Fibrinogen alpha chain (LOC106578169), Salmo salar

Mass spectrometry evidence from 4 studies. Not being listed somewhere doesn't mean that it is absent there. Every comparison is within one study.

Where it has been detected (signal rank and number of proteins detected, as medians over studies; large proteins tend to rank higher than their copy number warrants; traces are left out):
* blood plasma  rank 9 of 370 (1 study)
* blood serum  rank 17 of 440 (1 study)
* pituitary gland  rank 1000 of 9400 (1 study)
* skin mucus  rank 470 of 860 (1 study)
* cerebellum  rank 4300 of 9300 (1 study)
* telencephalon  rank 4600 of 9700 (1 study)
* medulla oblongata  rank 5300 of 9100 (1 study)
* optic tectum  rank 5500 of 9400 (1 study)